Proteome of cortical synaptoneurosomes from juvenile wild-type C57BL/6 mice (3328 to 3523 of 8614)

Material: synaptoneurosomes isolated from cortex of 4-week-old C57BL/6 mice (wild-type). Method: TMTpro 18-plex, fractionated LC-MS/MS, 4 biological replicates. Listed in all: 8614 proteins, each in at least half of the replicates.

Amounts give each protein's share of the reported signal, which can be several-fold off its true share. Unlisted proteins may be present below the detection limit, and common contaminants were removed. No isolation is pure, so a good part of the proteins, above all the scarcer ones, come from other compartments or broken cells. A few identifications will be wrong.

  Mical1, [F-actin]-monooxygenase MICAL1 [Q8VDP3] — 66 ppm, usual location: cytoplasm and cytoskeleton
  Snrnp40, U5 small nuclear ribonucleoprotein 40 kDa protein [Q6PE01] — 66 ppm, usual location: nucleus
  Ndufaf4, NADH dehydrogenase [ubiquinone] 1 alpha subcomplex assembly factor 4 [Q9D1H6] — 66 ppm, usual location: mitochondrion and membrane
  Atp6v1g1, V-type proton ATPase subunit G 1 [Q9CR51] — 66 ppm, usual location: apical cell membrane
  Prrc2b, Protein PRRC2B [Q7TPM1] — 66 ppm
  Nit2, Omega-amidase NIT2 [Q9JHW2] — 66 ppm, usual location: cytoplasm
  Txnrd2, Thioredoxin reductase 2, mitochondrial [Q9JLT4] — 66 ppm, usual location: mitochondrion
  Srgap1, SLIT-ROBO Rho GTPase-activating protein 1 [Q91Z69] — 66 ppm
  Sh3bgrl, Adapter Sh3bgrl [Q9JJU8] — 66 ppm, usual location: cytoplasm and cytosol
  Wbp2, WW domain-binding protein 2 [P97765] — 66 ppm, usual location: cytoplasm and nucleus
  Phf14, PHD finger protein 14 [Q9D4H9] — 66 ppm, usual location: nucleus and chromosome
  Mcam, Cell surface glycoprotein MUC18 [Q8R2Y2] — 66 ppm, usual location: membrane
  Tmed9, Transmembrane emp24 domain-containing protein 9 [Q99KF1] — 66 ppm, usual location: endoplasmic reticulum and Golgi
  Psmb2, Proteasome subunit beta type-2 [Q9R1P3] — 66 ppm, usual location: cytoplasm and nucleus
  Scn1b, Sodium channel regulatory subunit beta-1 [P97952] — 66 ppm, usual location: cell membrane and perikaryon
  Arl8a, ADP-ribosylation factor-like protein 8A [Q8VEH3] — 65 ppm, usual location: late endosome membrane and lysosome
  Neurl4, Neuralized-like protein 4 [Q5NCX5] — 65 ppm, usual location: cytoplasm and cytoskeleton
  Hid1, Protein HID1 [Q8R1F6] — 65 ppm, usual location: cytoplasm and Golgi
  Synm, Synemin [Q70IV5] — 65 ppm, usual location: cytoplasm and cytoskeleton
  Ssbp1, Single-stranded DNA-binding protein, mitochondrial [Q9CYR0] — 65 ppm, usual location: mitochondrion
  Yars2, Tyrosine--tRNA ligase, mitochondrial [Q8BYL4] — 65 ppm, usual location: mitochondrion
  Slc2a13, Proton myo-inositol cotransporter [Q3UHK1] — 65 ppm, usual location: cell membrane
  Ripor1, Rho family-interacting cell polarization regulator 1 [Q68FE6] — 65 ppm, usual location: cytoplasm and Golgi
  Tra2a, Transformer-2 protein homolog alpha [Q6PFR5] — 65 ppm, usual location: nucleus
  Nlgn1, Neuroligin-1 [Q99K10] — 65 ppm, usual location: cell membrane and postsynaptic density
  Spon1, Spondin-1 [Q8VCC9] — 65 ppm, usual location: secreted and extracellular space
  Cdh9, Cadherin-9 [P70407] — 65 ppm, usual location: cell membrane
  Zw10, Centromere/kinetochore protein zw10 homolog [O54692] — 65 ppm, usual location: cytoplasm and endoplasmic reticulum
  Aspa, Aspartoacylase [Q8R3P0] — 65 ppm, usual location: cytoplasm and nucleus
  Srrm1, Serine/arginine repetitive matrix protein 1 [Q52KI8] — 65 ppm, usual location: nucleus
  Fam91a1, Protein FAM91A1 [Q3UVG3] — 65 ppm, usual location: Golgi and cytoplasmic vesicle
  Rpl30, Large ribosomal subunit protein eL30 [P62889] — 65 ppm, usual location: cytoplasm
  Api5, Apoptosis inhibitor 5 [O35841] — 65 ppm, usual location: nucleus and cytoplasm
  Mrpl17, Large ribosomal subunit protein bL17m [Q9D8P4] — 65 ppm, usual location: mitochondrion
  Stim2, Stromal interaction molecule 2 [P83093] — 65 ppm, usual location: endoplasmic reticulum
  Eif4e, Eukaryotic translation initiation factor 4E [P63073] — 65 ppm, usual location: cytoplasm and p-body
  Ddn, Dendrin [Q80TS7] — 65 ppm, usual location: cell projection and dendritic spine membrane
  Tiprl, TIP41-like protein [Q8BH58] — 65 ppm, usual location: cytoplasm
  Serpini1, Neuroserpin [O35684] — 65 ppm, usual location: secreted and cytoplasmic vesicle
  Dap3, Small ribosomal subunit protein mS29 [Q9ER88] — 65 ppm, usual location: mitochondrion
  Eif3k, Eukaryotic translation initiation factor 3 subunit K [Q9DBZ5] — 65 ppm, usual location: nucleus and cytoplasm
  Slc39a12, Zinc transporter ZIP12 [Q5FWH7] — 65 ppm, usual location: membrane
  Stk4, Serine/threonine-protein kinase 4 [Q9JI11] — 65 ppm, usual location: cytoplasm and nucleus
  Gnpda2, Glucosamine-6-phosphate deaminase 2 [Q9CRC9] — 65 ppm, usual location: cytoplasm
  Ubxn1, UBX domain-containing protein 1 [Q922Y1] — 65 ppm, usual location: cytoplasm
  Capns1, Calpain small subunit 1 [O88456] — 65 ppm, usual location: cytoplasm and cell membrane
  Ankrd13d, Ankyrin repeat domain-containing protein 13D [Q6PD24] — 65 ppm, usual location: cell membrane and late endosome
  Dennd1a, DENN domain-containing protein 1A [Q8K382] — 65 ppm, usual location: cytoplasmic vesicle and clathrin-coated vesicle membrane
  Aida, Axin interactor, dorsalization-associated protein [Q8C4Q6] — 65 ppm
  Rpl32, Large ribosomal subunit protein eL32 [P62911] — 65 ppm, usual location: cytoplasm
  Babam1, BRISC and BRCA1-A complex member 1 [Q3UI43] — 65 ppm, usual location: cytoplasm and nucleus
  Gopc, Golgi-associated PDZ and coiled-coil motif-containing protein [Q8BH60] — 65 ppm, usual location: cytoplasm and Golgi
  Mrpl3, Large ribosomal subunit protein uL3m [Q99N95] — 64 ppm, usual location: mitochondrion
  Synj2bp, Synaptojanin-2-binding protein [Q9D6K5] — 64 ppm, usual location: mitochondrion and cytoplasm
  Fis1, Mitochondrial fission 1 protein [Q9CQ92] — 64 ppm, usual location: mitochondrion and peroxisome
  Palmd, Palmdelphin [Q9JHU2] — 64 ppm, usual location: cytoplasm and cell projection
  Sqor, Sulfide:quinone oxidoreductase, mitochondrial [Q9R112] — 64 ppm, usual location: mitochondrion
  Arhgap12, Rho GTPase-activating protein 12 [Q8C0D4] — 64 ppm
  Rbfox3, RNA binding protein fox-1 homolog 3 [Q8BIF2] — 64 ppm, usual location: nucleus and cytoplasm
  Pomgnt2, Protein O-linked-mannose beta-1,4-N-acetylglucosaminyltransferase 2 [Q8BW41] — 64 ppm, usual location: endoplasmic reticulum
  Tmem94, Transmembrane protein 94 [Q7TSH8] — 64 ppm, usual location: endoplasmic reticulum
  Rps7, Small ribosomal subunit protein eS7 [P62082] — 64 ppm, usual location: cytoplasm and cytoskeleton
  Mrpl24, Large ribosomal subunit protein uL24m [Q9CQ06] — 64 ppm, usual location: mitochondrion
  Sntb1, Beta-1-syntrophin [Q99L88] — 64 ppm, usual location: cell membrane and sarcolemma
  Itm2b, Integral membrane protein 2B [O89051] — 64 ppm, usual location: Golgi and cell membrane
  Retreg2, Reticulophagy regulator 2 [Q6NS82] — 64 ppm, usual location: endoplasmic reticulum
  Ergic1, Endoplasmic reticulum-Golgi intermediate compartment protein 1 [Q9DC16] — 64 ppm, usual location: endoplasmic reticulum and Golgi
  Oxnad1, Oxidoreductase NAD-binding domain-containing protein 1 [Q8VE38] — 64 ppm
  Chd2, Chromodomain-helicase-DNA-binding protein 2 [E9PZM4] — 64 ppm, usual location: nucleus
  Rrp12, RRP12-like protein [Q6P5B0] — 64 ppm, usual location: nucleus and nucleolus
  Prag1, Inactive tyrosine-protein kinase PRAG1 [Q571I4] — 64 ppm, usual location: cytoplasm and nucleus
  Kcnj4, Inward rectifier potassium channel 4 [P52189] — 64 ppm, usual location: cell membrane and postsynaptic cell membrane
  Uvrag, UV radiation resistance-associated protein [Q8K245] — 64 ppm, usual location: late endosome and lysosome
  Mtres1, Mitochondrial transcription rescue factor 1 [Q9CQF4] — 64 ppm, usual location: mitochondrion
  Bles03, UPF0696 protein C11orf68 homolog [Q8VD62] — 64 ppm
  Ankrd28, Serine/threonine-protein phosphatase 6 regulatory ankyrin repeat subunit A [Q505D1] — 64 ppm, usual location: nucleus and nucleoplasm
  Memo1, Protein MEMO1 [Q91VH6] — 64 ppm
  Arid1a, AT-rich interactive domain-containing protein 1A [A2BH40] — 64 ppm, usual location: nucleus
  Ate1, Arginyl-tRNA--protein transferase 1 [Q9Z2A5] — 64 ppm, usual location: nucleus and cytoplasm
  Nup188, Nucleoporin NUP188 [Q6ZQH8] — 64 ppm, usual location: nucleus and nuclear pore complex
  Tmem214, Transmembrane protein 214 [Q8BM55] — 64 ppm, usual location: endoplasmic reticulum
  Ccar1, Cell division cycle and apoptosis regulator protein 1 [Q8CH18] — 63 ppm, usual location: cytoplasm and perinuclear region
  Golga2, Golgin subfamily A member 2 [Q921M4] — 63 ppm, usual location: Golgi and endoplasmic reticulum
  Tmsb10, Thymosin beta-10 [Q6ZWY8] — 63 ppm, usual location: cytoplasm and cytoskeleton
  Ppp2r5b, Serine/threonine-protein phosphatase 2A 56 kDa regulatory subunit beta isoform [Q6PD28] — 63 ppm, usual location: cytoplasm
  Tmem11, Transmembrane protein 11, mitochondrial [Q8BK08] — 63 ppm, usual location: mitochondrion
  Nars2, Asparaginyl-tRNA synthetase [Q8BGV0] — 63 ppm, usual location: mitochondrion
  Sarnp, SAP domain-containing ribonucleoprotein [Q9D1J3] — 63 ppm, usual location: nucleus
  Strada, STE20-related kinase adapter protein alpha [Q3UUJ4] — 63 ppm, usual location: nucleus and cytoplasm
  Klc4, Kinesin light chain 4 [Q9DBS5] — 63 ppm, usual location: cytoplasm and cytoskeleton
  Stx6, Syntaxin-6 [Q9JKK1] — 63 ppm, usual location: Golgi and recycling endosome membrane
  Syne2, Nesprin-2 [Q6ZWQ0] — 63 ppm, usual location: nucleus and sarcoplasmic reticulum membrane
  Arl15, ADP-ribosylation factor-like protein 15 [Q8BGR6] — 63 ppm
  Rab33a, Ras-related protein Rab-33A [P97950] — 63 ppm, usual location: cell membrane
  Ppp4r4, Serine/threonine-protein phosphatase 4 regulatory subunit 4 [Q8C0Y0] — 63 ppm, usual location: cytoplasm
  Cryab, Alpha-crystallin B chain [P23927] — 63 ppm, usual location: cytoplasm and cytosol
  Ccdc141, Coiled-coil domain-containing protein 141 [E9Q8Q6] — 63 ppm, usual location: cytoplasm and cytoskeleton
  Cbx5, Chromobox protein homolog 5 [Q61686] — 63 ppm, usual location: nucleus and chromosome
  Tmem109, Voltage-gated monoatomic cation channel TMEM109 [Q3UBX0] — 63 ppm, usual location: nucleus and endoplasmic reticulum
  Slit1, Slit homolog 1 protein [Q80TR4] — 63 ppm, usual location: secreted
  Get4, Golgi to ER traffic protein 4 homolog [Q9D1H7] — 63 ppm, usual location: cytoplasm and cytosol
  Plekhm2, Pleckstrin homology domain-containing family M member 2 [Q80TQ5] — 63 ppm, usual location: cytoplasm and lysosome
  Stx7, Syntaxin-7 [O70439] — 63 ppm, usual location: early endosome membrane
  Apba2, Amyloid-beta A4 precursor protein-binding family A member 2 [P98084] — 63 ppm
  Efnb1, Ephrin-B1 [P52795] — 63 ppm, usual location: cell membrane and membrane raft
  Sec61a1, Protein transport protein Sec61 subunit alpha isoform 1 [P61620] — 63 ppm, usual location: endoplasmic reticulum
  Bcat2, Branched-chain-amino-acid aminotransferase, mitochondrial [O35855] — 63 ppm, usual location: mitochondrion
  Amacr, Alpha-methylacyl-CoA racemase [O09174] — 63 ppm, usual location: peroxisome and mitochondrion
  Grik5, Glutamate receptor ionotropic, kainate 5 [Q61626] — 63 ppm, usual location: cell membrane and postsynaptic cell membrane
  Nufip2, FMR1-interacting protein NUFIP2 [Q5F2E7] — 63 ppm, usual location: nucleus and cytoplasm
  Atg3, Ubiquitin-like-conjugating enzyme ATG3 [Q9CPX6] — 63 ppm, usual location: cytoplasm
  Pla2g6, 85/88 kDa calcium-independent phospholipase A2 [P97819] — 63 ppm, usual location: cytoplasm and cell membrane
  Cops8, COP9 signalosome complex subunit 8 [Q8VBV7] — 63 ppm, usual location: cytoplasm and nucleus
  Mtnd1, NADH-ubiquinone oxidoreductase chain 1 [P03888] — 63 ppm, usual location: mitochondrion
  Stau2, Double-stranded RNA-binding protein Staufen homolog 2 [Q8CJ67] — 63 ppm, usual location: cytoplasm and nucleus
  Purg, Purine-rich element-binding protein gamma [Q8R4E6] — 63 ppm, usual location: nucleus
  Nrbp1, Nuclear receptor-binding protein [D3YUV1] — 62 ppm
  Rasa2, Ras GTPase-activating protein 2 [P58069] — 62 ppm, usual location: cell membrane
  Vps4b, Vacuolar protein sorting-associated protein 4B [P46467] — 62 ppm, usual location: late endosome membrane
  Sh2b1, SH2B adapter protein 1 [Q91ZM2] — 62 ppm, usual location: cytoplasm and membrane
  Eif2b5, Translation initiation factor eIF2B subunit epsilon [Q8CHW4] — 62 ppm, usual location: cytoplasm and cytosol
  Atg5, Autophagy protein 5 [Q99J83] — 62 ppm, usual location: cytoplasm and preautophagosomal structure membrane
  Hax1, HCLS1-associated protein X-1 [O35387] — 62 ppm, usual location: mitochondrion and endoplasmic reticulum
  Cryzl2, Quinone oxidoreductase-like protein 2 [Q3UNZ8] — 62 ppm
  Abraxas2, BRISC complex subunit Abraxas 2 [Q3TCJ1] — 62 ppm, usual location: cytoplasm and nucleus
  Bcap29, B-cell receptor-associated protein 29 [Q61334] — 62 ppm, usual location: endoplasmic reticulum
  Bola1, BolA-like protein 1 [Q9D8S9] — 62 ppm, usual location: mitochondrion
  Cdc42ep4, Cdc42 effector protein 4 [Q9JM96] — 62 ppm, usual location: endomembrane system and cytoplasm
  Armcx3, Armadillo repeat-containing X-linked protein 3 [Q8BHS6] — 62 ppm, usual location: mitochondrion and cytoplasm
  Isyna1, Inositol-3-phosphate synthase 1 [Q9JHU9] — 62 ppm, usual location: cytoplasm
  Gsk3a, Glycogen synthase kinase-3 alpha [Q2NL51] — 62 ppm
  Fubp3, Far upstream element (FUSE) binding protein 3 [A2AJ72] — 62 ppm
  Nup62, Nuclear pore glycoprotein p62 [Q63850] — 62 ppm, usual location: nucleus and nuclear pore complex
  Fn3k, Fructosamine-3-kinase [Q9ER35] — 62 ppm
  Nudcd1, NudC domain-containing protein 1 [Q6PIP5] — 62 ppm, usual location: cytoplasm and nucleus
  Ube3b, Ubiquitin-protein ligase E3B [Q9ES34] — 62 ppm, usual location: postsynaptic density
  Usp39, Ubiquitin carboxyl-terminal hydrolase 39 [Q3TIX9] — 62 ppm, usual location: nucleus
  Letmd1, LETM1 domain-containing protein 1 [Q924L1] — 62 ppm, usual location: mitochondrion and nucleus
  Carm1, Histone-arginine methyltransferase CARM1 [Q9WVG6] — 62 ppm, usual location: nucleus and cytoplasm
  Tgfbrap1, Transforming growth factor-beta receptor-associated protein 1 [Q3UR70] — 62 ppm, usual location: cytoplasm and early endosome
  Fam184a, Family with sequence similarity 184, member A [E9PW83] — 62 ppm
  Msrb2, Methionine-R-sulfoxide reductase B2, mitochondrial [Q78J03] — 62 ppm, usual location: mitochondrion
  Ilvbl, 2-hydroxyacyl-CoA lyase 2 [Q8BU33] — 62 ppm, usual location: endoplasmic reticulum
  Dglucy, D-glutamate cyclase, mitochondrial [Q8BH86] — 62 ppm, usual location: mitochondrion
  Uap1, UDP-N-acetylhexosamine pyrophosphorylase [Q91YN5] — 62 ppm, usual location: cytoplasm and cytosol
  Emb, Embigin [P21995] — 62 ppm, usual location: cell membrane and synapse
  Lman2, Vesicular integral-membrane protein VIP36 [Q9DBH5] — 62 ppm, usual location: Golgi
  Cbr4, 3-oxoacyl-[acyl-carrier-protein] reductase [Q91VT4] — 62 ppm, usual location: mitochondrion
  Stambp, STAM-binding protein [Q9CQ26] — 62 ppm, usual location: nucleus and membrane
  Psmb6, Proteasome subunit beta type-6 [Q60692] — 62 ppm, usual location: cytoplasm and nucleus
  Tsc22d1, TSC22 domain family protein 1 [P62500] — 62 ppm, usual location: cytoplasm and nucleus
  Uba2, SUMO-activating enzyme subunit 2 [Q9Z1F9] — 62 ppm, usual location: cytoplasm and nucleus
  Sh2d5, SH2 domain-containing protein 5 [Q8JZW5] — 61 ppm, usual location: postsynaptic density
  Nectin3, Nectin-3 [Q9JLB9] — 61 ppm, usual location: cell membrane and postsynaptic cell membrane
  Ciapin1, Anamorsin [Q8WTY4] — 61 ppm, usual location: cytoplasm and nucleus
  Hdhd3, Haloacid dehalogenase-like hydrolase domain-containing protein 3 [Q9CYW4] — 61 ppm
  Pdgfrb, Platelet-derived growth factor receptor beta [P05622] — 61 ppm, usual location: cell membrane and cytoplasmic vesicle
  Dixdc1, Dixin [Q80Y83] — 61 ppm, usual location: cell junction and focal adhesion
  Scpep1, Retinoid-inducible serine carboxypeptidase [Q920A5] — 61 ppm, usual location: secreted
  Cmbl, Carboxymethylenebutenolidase homolog [Q8R1G2] — 61 ppm, usual location: cytoplasm and cytosol
  Ascc3, Activating signal cointegrator 1 complex subunit 3 [E9PZJ8] — 61 ppm, usual location: nucleus and cytoplasm
  Kcnq3, Potassium voltage-gated channel subfamily KQT member 3 [Q8K3F6] — 61 ppm, usual location: cell membrane
  Lrrtm1, Leucine-rich repeat transmembrane neuronal protein 1 [Q8K377] — 61 ppm, usual location: cell membrane and postsynaptic cell membrane
  Ppox, Protoporphyrinogen oxidase [P51175] — 61 ppm, usual location: mitochondrion
  Slc16a1, Monocarboxylate transporter 1 [P53986] — 61 ppm, usual location: cell membrane and basolateral cell membrane
  Aldh3b1, Aldehyde dehydrogenase family 3 member B1 [Q80VQ0] — 61 ppm, usual location: cell membrane
  Anks1a, Ankyrin repeat and SAM domain-containing protein 1A [P59672] — 61 ppm, usual location: cytoplasm and cell projection
  Sgpl1, Sphingosine-1-phosphate lyase 1 [Q8R0X7] — 61 ppm, usual location: endoplasmic reticulum
  U2surp, U2 snRNP-associated SURP motif-containing protein [Q6NV83] — 61 ppm, usual location: nucleus
  Sirt5, NAD-dependent protein deacylase sirtuin-5, mitochondrial [Q8K2C6] — 61 ppm, usual location: mitochondrion and cytoplasm
  Tnfrsf21, Tumor necrosis factor receptor superfamily member 21 [Q9EPU5] — 61 ppm, usual location: cell membrane
  Tmem132e, Transmembrane protein 132E [Q6IEE6] — 61 ppm, usual location: membrane
  Brd4, Bromodomain-containing protein 4 [Q9ESU6] — 61 ppm, usual location: nucleus and chromosome
  Tbcc, Tubulin-specific chaperone C [Q8VCN9] — 61 ppm, usual location: cytoplasm
  Habp4, Intracellular hyaluronan-binding protein 4 [Q9JKS5] — 61 ppm, usual location: nucleus and cytoplasm
  Itfg1, T-cell immunomodulatory protein [Q99KW9] — 61 ppm, usual location: secreted and membrane
  Nme3, Nucleoside diphosphate kinase 3 [Q9WV85] — 61 ppm, usual location: mitochondrion and cytoplasm
  Kndc1, Kinase non-catalytic C-lobe domain-containing protein 1 [Q0KK55] — 61 ppm, usual location: cell projection and dendrite
  Timm8a1, Mitochondrial import inner membrane translocase subunit Tim8 A [Q9WVA2] — 61 ppm, usual location: mitochondrion
  Crtc1, CREB-regulated transcription coactivator 1 [Q68ED7] — 61 ppm, usual location: cytoplasm and nucleus
  Yjefn3, YjeF N-terminal domain-containing protein 3 [F6W8I0] — 61 ppm
  Tcof1, Treacle protein [O08784] — 61 ppm, usual location: nucleus and nucleolus
  Ggt1, Glutathione hydrolase 1 proenzyme [Q60928] — 61 ppm, usual location: cell membrane
  Grk3, G protein-coupled receptor kinase 3 [Q3UYH7] — 61 ppm, usual location: postsynapse and presynapse
  Mtr, Methionine synthase [A6H5Y3] — 61 ppm, usual location: cytoplasm
  Hapln4, Hyaluronan and proteoglycan link protein 4 [Q80WM4] — 61 ppm, usual location: secreted and extracellular space
  Pacsin3, Protein kinase C and casein kinase II substrate protein 3 [Q99JB8] — 61 ppm, usual location: cytoplasm and cell membrane
  Tcerg1, Transcription elongation regulator 1 [Q8CGF7] — 61 ppm, usual location: nucleus
  Lrrtm3, Leucine-rich repeat transmembrane neuronal protein 3 [Q8BZ81] — 60 ppm, usual location: cell membrane and postsynaptic cell membrane
  Swap70, Switch-associated protein 70 [Q6A028] — 60 ppm, usual location: cytoplasm and cell membrane
  Ankrd29, Ankyrin repeat domain 29 [D3YTU5] — 60 ppm
  Naa25, N-alpha-acetyltransferase 25, NatB auxiliary subunit [Q8BWZ3] — 60 ppm, usual location: cytoplasm
  Dnajc10, DnaJ homolog subfamily C member 10 [Q9DC23] — 60 ppm, usual location: endoplasmic reticulum
  Lrrtm4, Leucine-rich repeat transmembrane neuronal protein 4 [Q80XG9] — 60 ppm, usual location: cell membrane and postsynaptic cell membrane
  Snrpb/Snrpn, Small nuclear ribonucleoprotein-associated protein B [P27048] — 60 ppm, usual location: cytoplasm and cytosol
  Chmp2b, Charged multivesicular body protein 2b [Q8BJF9] — 60 ppm, usual location: cytoplasm and cytosol